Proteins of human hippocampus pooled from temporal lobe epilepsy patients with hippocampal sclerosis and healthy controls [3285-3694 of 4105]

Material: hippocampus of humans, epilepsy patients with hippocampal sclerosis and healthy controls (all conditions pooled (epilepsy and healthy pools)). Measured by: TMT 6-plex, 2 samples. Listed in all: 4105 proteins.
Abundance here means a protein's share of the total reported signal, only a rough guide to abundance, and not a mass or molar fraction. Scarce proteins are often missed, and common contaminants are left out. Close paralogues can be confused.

symbol,protein_name,share (ppm)
AIFM3,Apoptosis-inducing factor 3,14
SLC25A46,Mitochondrial outer membrane protein SLC25A46,14
MAP4K4,Mitogen-activated protein kinase kinase kinase kinase 4,14
TFCP2,Alpha-globin transcription factor CP2,14
ZNF428,Zinc finger protein 428,14
PRKN,E3 ubiquitin-protein ligase parkin,14
TIAL1,Nucleolysin TIAR,14
TIGAR,"Fructose-2,6-bisphosphatase TIGAR",14
CDH11,Cadherin-11,14
ZC3HAV1,Zinc finger CCCH-type antiviral protein 1,14
CIAO3,Cytosolic iron-sulfur assembly component 3,14
GDPGP1,GDP-D-glucose phosphorylase 1,14
CNTNAP4,Contactin-associated protein-like 4,14
TMEM126A,Transmembrane protein 126A,14
PPP6R3,Serine/threonine-protein phosphatase 6 regulatory subunit 3,14
DENND1A,DENN domain-containing protein 1A,14
CD99,CD99 antigen,14
NKIRAS1,NF-kappa-B inhibitor-interacting Ras-like protein 1,14
DPCD,Protein DPCD,14
PPCS,Phosphopantothenate--cysteine ligase,14
CIAO1,Probable cytosolic iron-sulfur protein assembly protein CIAO1,14
SYT5,Synaptotagmin-5,14
CLEC3B,Tetranectin,14
MAP3K7,Mitogen-activated protein kinase kinase kinase 7,14
VWF,von Willebrand factor,14
EEFSEC,Selenocysteine-specific elongation factor,14
GCN1,Stalled ribosome sensor GCN1,14
CDR2L,Cerebellar degeneration-related protein 2-like,14
PSMB8,Proteasome subunit beta type-8,14
FBN1,Fibrillin-1,14
RPIA,Ribose-5-phosphate isomerase,14
UNK,RING finger protein unkempt homolog,14
CDC37L1,Hsp90 co-chaperone Cdc37-like 1,14
LEMD2,LEM domain-containing protein 2,14
FAM114A1,Protein NOXP20,14
NUP88,Nuclear pore complex protein Nup88,14
NAT8L,N-acetylaspartate synthetase,14
CSTF2,Cleavage stimulation factor subunit 2,14
MAPK9,Mitogen-activated protein kinase 9,14
LIMS1,LIM and senescent cell antigen-like-containing domain protein 1,14
SERPINI1,Neuroserpin,14
HDDC3,"Guanosine-3',5'-bis(diphosphate) 3'-pyrophosphohydrolase MESH1",14
NUMB,Protein numb homolog,14
HAPLN4,Hyaluronan and proteoglycan link protein 4,14
NRIP3,Nuclear receptor-interacting protein 3,14
ATL2,Atlastin-2,13
LIMK1,LIM domain kinase 1,13
LRRC20,Leucine-rich repeat-containing protein 20,13
LIPE,Hormone-sensitive lipase,13
STUM,Protein stum homolog,13
SH3BP5L,SH3 domain-binding protein 5-like,13
REXO2,"Oligoribonuclease, mitochondrial",13
MRTFA,Myocardin-related transcription factor A,13
SACM1L,Phosphatidylinositol-3-phosphatase SAC1,13
SETD3,Actin-histidine N-methyltransferase,13
TMX4,Thioredoxin-related transmembrane protein 4,13
CNTNAP5,Contactin-associated protein-like 5,13
PRKACA,cAMP-dependent protein kinase catalytic subunit alpha,13
PRTFDC1,Phosphoribosyltransferase domain-containing protein 1,13
CMPK2,"UMP-CMP kinase 2, mitochondrial",13
GSDMD,Gasdermin-D,13
SEPHS1,"Selenide, water dikinase 1",13
EMC8,ER membrane protein complex subunit 8,13
BMERB1,bMERB domain-containing protein 1,13
GGT7,Glutathione hydrolase 7,13
RASGRF1,Ras-specific guanine nucleotide-releasing factor 1,13
DIAPH1,Protein diaphanous homolog 1,13
FBXL18,F-box/LRR-repeat protein 18,13
IFIT3,Interferon-induced protein with tetratricopeptide repeats 3,13
TRIAP1,TP53-regulated inhibitor of apoptosis 1,13
DCAF7,DDB1- and CUL4-associated factor 7,13
MYG1,MYG1 exonuclease,13
SORL1,Sortilin-related receptor,13
GRIA4,Glutamate receptor 4,13
DMXL1,DmX-like protein 1,13
SMAD2,Mothers against decapentaplegic homolog 2,13
MIEF1,Mitochondrial dynamics protein MIEF1,13
GFPT1,Glutamine--fructose-6-phosphate aminotransferase [isomerizing] 1,13
CCM2,Cerebral cavernous malformations 2 protein,13
SGCD,Delta-sarcoglycan,13
GMFG,Glia maturation factor gamma,13
PEX5,Peroxisomal targeting signal 1 receptor,13
CLVS2,Clavesin-2,13
CACNA1E,Voltage-dependent R-type calcium channel subunit alpha-1E,13
HECTD4,Probable E3 ubiquitin-protein ligase HECTD4,13
TIMM50,Mitochondrial import inner membrane translocase subunit TIM50,13
CLPX,"ATP-dependent clpX-like chaperone, mitochondrial",13
TRPV2,Transient receptor potential cation channel subfamily V member 2,13
CRBN,Protein cereblon,13
MRPL44,Large ribosomal subunit protein mL44,13
THRAP3,Thyroid hormone receptor-associated protein 3,13
DOCK7,Dedicator of cytokinesis protein 7,13
RUSF1,RUS family member 1,13
METAP2,Methionine aminopeptidase 2,13
EIF2B1,Translation initiation factor eIF2B subunit alpha,13
BCL2L13,Bcl-2-like protein 13,13
SLC6A17,Sodium-dependent neutral amino acid transporter SLC6A17,13
DMD,Dystrophin,13
SF1,Splicing factor 1,13
ARMCX2,Armadillo repeat-containing X-linked protein 2,13
CLMN,Calmin,13
CCP110,Centriolar coiled-coil protein of 110 kDa,13
GOPC,Golgi-associated PDZ and coiled-coil motif-containing protein,13
PRKG2,cGMP-dependent protein kinase 2,13
PARVA,Alpha-parvin,13
RPL35,Large ribosomal subunit protein uL29,12
WDR5,WD repeat-containing protein 5,12
PHLPP1,PH domain leucine-rich repeat-containing protein phosphatase 1,12
ABHD6,Monoacylglycerol lipase ABHD6,12
COPG2,Coatomer subunit gamma-2,12
MAEA,E3 ubiquitin-protein transferase MAEA,12
RTN4RL2,Reticulon-4 receptor-like 2,12
NT5C,"5'(3')-deoxyribonucleotidase, cytosolic type",12
ACTBL2,Beta-actin-like protein 2,12
DYNLT3,Dynein light chain Tctex-type 3,12
GLUD2,"Glutamate dehydrogenase 2, mitochondrial",12
ADCY2,Adenylate cyclase type 2,12
SULT1A1,Sulfotransferase 1A1,12
TRAPPC13,Trafficking protein particle complex subunit 13,12
PRKCI,Protein kinase C iota type,12
EPHA7,Ephrin type-A receptor 7,12
RIMS2,Regulating synaptic membrane exocytosis protein 2,12
STX16,Syntaxin-16,12
RPL18A,Large ribosomal subunit protein eL20,12
PNMA1,Paraneoplastic antigen Ma1,12
SMU1,WD40 repeat-containing protein SMU1,12
GIPC1,PDZ domain-containing protein GIPC1,12
CEP135,Centrosomal protein of 135 kDa,12
CEP41,Centrosomal protein of 41 kDa,12
RBFOX1,RNA binding protein fox-1 homolog 1,12
NOP56,Nucleolar protein 56,12
LMTK3,Serine/threonine-protein kinase LMTK3,12
PPFIBP1,Liprin-beta-1,12
UROD,Uroporphyrinogen decarboxylase,12
IFT27,Intraflagellar transport protein 27 homolog,12
TACC2,Transforming acidic coiled-coil-containing protein 2,12
COG7,Conserved oligomeric Golgi complex subunit 7,12
HMGB3,High mobility group protein B3,12
HLA-C,"HLA class I histocompatibility antigen, C alpha chain",12
NGLY1,Peptide-N(4)-(N-acetyl-beta-glucosaminyl)asparagine amidase,12
FTO,Alpha-ketoglutarate-dependent dioxygenase FTO,12
USP31,Ubiquitin carboxyl-terminal hydrolase 31,12
BPNT2,"Golgi-resident adenosine 3',5'-bisphosphate 3'-phosphatase",12
HARS2,"Histidine--tRNA ligase, mitochondrial",12
CLDN10,Claudin-10,12
AASS,"Alpha-aminoadipic semialdehyde synthase, mitochondrial",12
FMOD,Fibromodulin,12
DDX42,ATP-dependent RNA helicase DDX42,12
RFTN1,Raftlin,12
SAP30BP,SAP30-binding protein,12
NSUN2,RNA cytosine C(5)-methyltransferase NSUN2,12
RBP4,Retinol-binding protein 4,12
CCK,Cholecystokinin,12
ENO3,Beta-enolase,12
COMMD8,COMM domain-containing protein 8,12
FASTKD5,"FAST kinase domain-containing protein 5, mitochondrial",12
SH2B1,SH2B adapter protein 1,12
LGALS8,Galectin-8,12
ELAVL3,ELAV-like protein 3,12
TOR1A,Torsin-1A,12
BRCC3,Lys-63-specific deubiquitinase BRCC36,12
HDAC5,Histone deacetylase 5,11
NPEPL1,Probable aminopeptidase NPEPL1,11
SYTL5,Synaptotagmin-like protein 5,11
TGFB1I1,Transforming growth factor beta-1-induced transcript 1 protein,11
NRP1,Neuropilin-1,11
LAMA4,Laminin subunit alpha-4,11
POLR1C,DNA-directed RNA polymerases I and III subunit RPAC1,11
ACIN1,Apoptotic chromatin condensation inducer in the nucleus,11
RANBP6,Ran-binding protein 6,11
THUMPD1,THUMP domain-containing protein 1,11
OTUD7B,OTU domain-containing protein 7B,11
MSRB2,"Methionine-R-sulfoxide reductase B2, mitochondrial",11
BLOC1S1,Biogenesis of lysosome-related organelles complex 1 subunit 1,11
PSPH,Phosphoserine phosphatase,11
HSP90AA5P,Putative heat shock protein HSP 90-alpha A5,11
SST,Somatostatin,11
SIRT3,"NAD-dependent protein deacetylase sirtuin-3, mitochondrial",11
PCNP,PEST proteolytic signal-containing nuclear protein,11
TRAPPC10,Trafficking protein particle complex subunit 10,11
DNAJC10,DnaJ homolog subfamily C member 10,11
RGMA,Repulsive guidance molecule A,11
CCZ1B,Vacuolar fusion protein CCZ1 homolog B,11
MTMR3,"Phosphatidylinositol-3,5-bisphosphate 3-phosphatase MTMR3",11
USP13,Ubiquitin carboxyl-terminal hydrolase 13,11
LZTS3,Leucine zipper putative tumor suppressor 3,11
GTPBP10,GTP-binding protein 10,11
HTATSF1,17S U2 SnRNP complex component HTATSF1,11
OLFM3,Noelin-3,11
MPC2,Mitochondrial pyruvate carrier 2,11
PRPF8,Pre-mRNA-processing-splicing factor 8,11
RAB15,Ras-related protein Rab-15,11
NAGA,Alpha-N-acetylgalactosaminidase,11
DES,Desmin,11
DCTD,Deoxycytidylate deaminase,11
C11orf54,Ester hydrolase C11orf54,11
ANKRD13D,Ankyrin repeat domain-containing protein 13D,11
VPS35L,VPS35 endosomal protein-sorting factor-like,11
CPS1,"Carbamoyl-phosphate synthase [ammonia], mitochondrial",11
TENM4,Teneurin-4,11
TTL,Tubulin--tyrosine ligase,11
USP54,Ubiquitin carboxyl-terminal hydrolase 54,11
CHP1,Calcineurin B homologous protein 1,11
MOB4,MOB-like protein phocein,11
CDH8,Cadherin-8,11
NACAD,NAC-alpha domain-containing protein 1,11
KCTD21,BTB/POZ domain-containing protein KCTD21,11
CDC5L,Cell division cycle 5-like protein,10
STRIP1,Striatin-interacting protein 1,10
MYRIP,Rab effector MyRIP,10
KYAT1,Kynurenine--oxoglutarate transaminase 1,10
ANGEL2,Protein angel homolog 2,10
ANKRD34A,Ankyrin repeat domain-containing protein 34A,10
GEMIN5,Gem-associated protein 5,10
KIAA1191,Putative monooxygenase p33MONOX,10
CAMLG,Guided entry of tail-anchored proteins factor CAMLG,10
RFTN2,Raftlin-2,10
CEP97,Centrosomal protein of 97 kDa,10
GSDME,Gasdermin-E,10
DCX,Neuronal migration protein doublecortin,10
ABCB8,Mitochondrial potassium channel ATP-binding subunit,10
CYTH3,Cytohesin-3,10
FLAD1,FAD synthase,10
WASHC4,WASH complex subunit 4,10
MTX1,Metaxin-1,10
PYCR3,Pyrroline-5-carboxylate reductase 3,10
SCIN,Scinderin,10
DGKE,Diacylglycerol kinase epsilon,10
LDHD,"Probable D-lactate dehydrogenase, mitochondrial",10
ADCY5,Adenylate cyclase type 5,10
CHM,Rab proteins geranylgeranyltransferase component A 1,10
APOL1,Apolipoprotein L1,10
DHRS1,Dehydrogenase/reductase SDR family member 1,10
PNCK,Calcium/calmodulin-dependent protein kinase type 1B,10
MRPL37,Large ribosomal subunit protein mL37,10
OXA1L,Mitochondrial inner membrane protein OXA1L,10
HECW2,E3 ubiquitin-protein ligase HECW2,9.9
SPP1,Osteopontin,9.9
SLC6A1,Sodium- and chloride-dependent GABA transporter 1,9.9
JAKMIP1,Janus kinase and microtubule-interacting protein 1,9.9
AKT3,RAC-gamma serine/threonine-protein kinase,9.9
GRIN2A,"Glutamate receptor ionotropic, NMDA 2A",9.9
RPL28,Large ribosomal subunit protein eL28,9.9
SNRNP40,U5 small nuclear ribonucleoprotein 40 kDa protein,9.9
ADGRA1,Adhesion G protein-coupled receptor A1,9.8
PITPNM1,Membrane-associated phosphatidylinositol transfer protein 1,9.8
NEK7,Serine/threonine-protein kinase Nek7,9.8
RAB4B,Ras-related protein Rab-4B,9.8
CADPS2,Calcium-dependent secretion activator 2,9.7
PYCARD,Apoptosis-associated speck-like protein containing a CARD,9.7
STRADA,STE20-related kinase adapter protein alpha,9.7
RASGRP2,RAS guanyl-releasing protein 2,9.7
KCTD8,BTB/POZ domain-containing protein KCTD8,9.7
BAG2,BAG family molecular chaperone regulator 2,9.7
FOLH1,Glutamate carboxypeptidase 2,9.7
ADCY9,Adenylate cyclase type 9,9.7
MRPS31,Small ribosomal subunit protein mS31,9.6
MAP3K5,Mitogen-activated protein kinase kinase kinase 5,9.6
PACS2,Phosphofurin acidic cluster sorting protein 2,9.6
SUOX,"Sulfite oxidase, mitochondrial",9.6
CD200,OX-2 membrane glycoprotein,9.6
EML5,Echinoderm microtubule-associated protein-like 5,9.6
EHD4,EH domain-containing protein 4,9.5
ADSL,Adenylosuccinate lyase,9.5
MIA3,Transport and Golgi organization protein 1 homolog,9.5
NYAP2,Neuronal tyrosine-phosphorylated phosphoinositide-3-kinase adapter 2,9.5
ABCF1,ATP-binding cassette sub-family F member 1,9.5
C1QB,Complement C1q subcomponent subunit B,9.5
IKBKG,NF-kappa-B essential modulator,9.5
FNBP1L,Formin-binding protein 1-like,9.5
PPP1R37,Protein phosphatase 1 regulatory subunit 37,9.5
MAP2K7,Dual specificity mitogen-activated protein kinase kinase 7,9.4
CSNK1D,Casein kinase I isoform delta,9.4
BBLN,Bublin coiled-coil protein,9.4
APLP2,Amyloid beta precursor like protein 2,9.4
C2orf69,Mitochondrial protein C2orf69,9.4
COA4,"Cytochrome c oxidase assembly factor 4 homolog, mitochondrial",9.4
TARS2,"Threonine--tRNA ligase, mitochondrial",9.4
PACSIN3,Protein kinase C and casein kinase substrate in neurons protein 3,9.3
ADGRB1,Adhesion G protein-coupled receptor B1,9.3
HMGN1,Non-histone chromosomal protein HMG-14,9.3
PABPC1L2A,Polyadenylate-binding protein 1-like 2,9.3
NRBP2,Nuclear receptor-binding protein 2,9.2
SOD3,Extracellular superoxide dismutase [Cu-Zn],9.2
ITSN2,Intersectin-2,9.2
GAB2,GRB2-associated-binding protein 2,9.2
WDR18,WD repeat-containing protein 18,9.2
PTRH2,"Peptidyl-tRNA hydrolase 2, mitochondrial",9.2
UBASH3B,Ubiquitin-associated and SH3 domain-containing protein B,9.1
RPE,Ribulose-phosphate 3-epimerase,9.1
SLC25A27,Mitochondrial uncoupling protein 4,9.1
HPCAL1,Hippocalcin-like protein 1,9.1
BRSK2,Serine/threonine-protein kinase BRSK2,9.1
APOC2,Apolipoprotein C-II,9.1
EIF3K,Eukaryotic translation initiation factor 3 subunit K,9.1
FAM171A2,Protein FAM171A2,9.1
HECW1,E3 ubiquitin-protein ligase HECW1,9.1
PENK,Proenkephalin-A,9.1
LMCD1,LIM and cysteine-rich domains protein 1,9
CGNL1,Cingulin-like protein 1,9
CLPTM1,Putative lipid scramblase CLPTM1,9
DDHD2,Triacylglycerol hydrolase DDHD2,9
RPL15,Large ribosomal subunit protein eL15,8.9
SYT17,Synaptotagmin-17,8.9
LAMA5,Laminin subunit alpha-5,8.9
PCBP3,Poly(rC)-binding protein 3,8.9
CELF6,CUGBP Elav-like family member 6,8.9
LYRM4,LYR motif-containing protein 4,8.8
SRRM2,Serine/arginine repetitive matrix protein 2,8.8
ZFYVE19,Abscission/NoCut checkpoint regulator,8.8
GPC5,Glypican-5,8.8
LSM12,Protein LSM12,8.8
EIF4EBP2,Eukaryotic translation initiation factor 4E-binding protein 2,8.8
SKAP2,Src kinase-associated phosphoprotein 2,8.8
RGS12,Regulator of G-protein signaling 12,8.8
EIF3E,Eukaryotic translation initiation factor 3 subunit E,8.7
TCF25,Ribosome quality control complex subunit TCF25,8.7
TOMM40,Mitochondrial import receptor subunit TOM40 homolog,8.7
MAPK8,Mitogen-activated protein kinase 8,8.7
SNX18,Sorting nexin-18,8.7
GSPT2,Eukaryotic peptide chain release factor GTP-binding subunit ERF3B,8.6
LARP4B,La-related protein 4B,8.6
MRPS28,Small ribosomal subunit protein bS1m,8.6
DENND4B,DENN domain-containing protein 4B,8.5
ITGA6,Integrin alpha-6,8.5
HECTD1,E3 ubiquitin-protein ligase HECTD1,8.5
PDLIM7,PDZ and LIM domain protein 7,8.5
TRAFD1,TRAF-type zinc finger domain-containing protein 1,8.5
SEL1L,Protein sel-1 homolog 1,8.5
EXOC6,Exocyst complex component 6,8.5
TUBA3C,Tubulin alpha-3C/D chain,8.5
SLC6A11,Sodium- and chloride-dependent GABA transporter 3,8.4
EFL1,Elongation factor-like GTPase 1,8.4
CAD,Multifunctional protein CAD,8.4
PLEKHO2,Pleckstrin homology domain-containing family O member 2,8.4
SLC27A1,Long-chain fatty acid transport protein 1,8.3
SQSTM1,Sequestosome-1,8.3
RPS9,Small ribosomal subunit protein uS4,8.3
SEZ6L2,Seizure 6-like protein 2,8.3
ITIH4,Inter-alpha-trypsin inhibitor heavy chain H4,8.3
REEP1,Receptor expression-enhancing protein 1,8.3
PDZD11,PDZ domain-containing protein 11,8.2
TRIP11,Thyroid receptor-interacting protein 11,8.2
MTMR7,Phosphatidylinositol-3-phosphate phosphatase MTMR7,8.2
F13A1,Coagulation factor XIII A chain,8.1
UBE2G1,Ubiquitin-conjugating enzyme E2 G1,8.1
NLGN3,Neuroligin-3,8.1
ACSF3,"Malonate--CoA ligase ACSF3, mitochondrial",8.1
TMEM11,"Transmembrane protein 11, mitochondrial",8.1
SLC4A3,Anion exchange protein 3,8.1
ANKRD44,Serine/threonine-protein phosphatase 6 regulatory ankyrin repeat subunit B,8.1
RUFY1,RUN and FYVE domain-containing protein 1,8
RPS6KC1,Ribosomal protein S6 kinase delta-1,8
NFU1,"NFU1 iron-sulfur cluster scaffold homolog, mitochondrial",8
GBP1,Guanylate-binding protein 1,8
FABP6,Gastrotropin,8
GPRIN3,G protein-regulated inducer of neurite outgrowth 3,7.9
AGTPBP1,Cytosolic carboxypeptidase 1,7.9
PNPLA6,Patatin-like phospholipase domain-containing protein 6,7.9
ANKIB1,Ankyrin repeat and IBR domain-containing protein 1,7.9
ACOX1,Peroxisomal acyl-coenzyme A oxidase 1,7.9
MRPL15,Large ribosomal subunit protein uL15m,7.9
PARD3,Partitioning defective 3 homolog,7.8
DGUOK,"Deoxyguanosine kinase, mitochondrial",7.8
SCN8A,Sodium channel protein type 8 subunit alpha,7.8
FAAH,Fatty-acid amide hydrolase 1,7.8
ITGAX,Integrin alpha-X,7.8
LIMA1,LIM domain and actin-binding protein 1,7.7
SELENOW,Selenoprotein W,7.7
PCSK1,Neuroendocrine convertase 1,7.7
KBTBD3,Kelch repeat and BTB domain-containing protein 3,7.7
TNFAIP8L3,Tumor necrosis factor alpha-induced protein 8-like protein 3,7.7
TUBAL3,Tubulin alpha chain-like 3,7.7
TBC1D5,TBC1 domain family member 5,7.7
ATG2A,Autophagy-related protein 2 homolog A,7.7
RAF1,RAF proto-oncogene serine/threonine-protein kinase,7.7
IFIT2,Interferon-induced protein with tetratricopeptide repeats 2,7.6
ZDHHC5,Palmitoyltransferase ZDHHC5,7.6
NRP2,Neuropilin-2,7.6
TOP1,DNA topoisomerase 1,7.6
CDK14,Cyclin-dependent kinase 14,7.6
FERRY3,Ferry endosomal RAB5 effector complex subunit 3,7.5
MTHFS,5-formyltetrahydrofolate cyclo-ligase,7.5
FAF1,FAS-associated factor 1,7.5
DHTKD1,2-oxoadipate dehydrogenase complex component E1,7.5
H2AZ1,Histone H2A.Z,7.4
CYP46A1,Cholesterol 24-hydroxylase,7.4
NUP153,Nuclear pore complex protein Nup153,7.4
LONRF2,LON peptidase N-terminal domain and RING finger protein 2,7.3
SDF2,Stromal cell-derived factor 2,7.3
AFM,Afamin,7.3
SCLY,Selenocysteine lyase,7.3
ZZEF1,Zinc finger ZZ-type and EF-hand domain-containing protein 1,7.2
WASF2,Actin-binding protein WASF2,7.2
TRIM47,E3 ubiquitin-protein ligase TRIM47,7.2
FAM169A,Soluble lamin-associated protein of 75 kDa,7.2
HMGB2,High mobility group protein B2,7.2
ECSIT,"Evolutionarily conserved signaling intermediate in Toll pathway, mitochondrial",7.2
PPIAL4A,Peptidyl-prolyl cis-trans isomerase A-like 4A,7.2
RIC8B,Chaperone Ric-8B,7.1
RBM12B,RNA-binding protein 12B,7.1
SIRPB1,Signal-regulatory protein beta-1 isoform 3,7.1
SPIRE1,Protein spire homolog 1,7.1
STAMBPL1,AMSH-like protease,7.1
FAU,Ubiquitin-like FUBI-ribosomal protein eS30 fusion protein,7.1
SPEG,Striated muscle preferentially expressed protein kinase,7.1
NDUFAF1,"Complex I intermediate-associated protein 30, mitochondrial",7
BORCS6,BLOC-1-related complex subunit 6,6.9
RANBP10,Ran-binding protein 10,6.9
SLC4A1,Band 3 anion transport protein,6.9